## rnc – Ribonuclease 3 in Akkermansia muciniphila

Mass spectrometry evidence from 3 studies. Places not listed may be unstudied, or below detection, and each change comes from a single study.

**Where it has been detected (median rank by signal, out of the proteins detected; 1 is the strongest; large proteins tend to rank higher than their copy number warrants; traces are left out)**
- cultured cells | #840 of 1400 (2 studies, 700 to 980)

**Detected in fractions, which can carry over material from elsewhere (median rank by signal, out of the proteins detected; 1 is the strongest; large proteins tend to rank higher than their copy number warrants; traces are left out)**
- cultured cells, extracellular vesicles | #280 of 1200 (1 study)

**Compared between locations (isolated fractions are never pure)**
- extracellular vesicles vs EV-free supernatant — secreted fractions of Akkermansia muciniphila culture medium — 2.5x higher (n=3)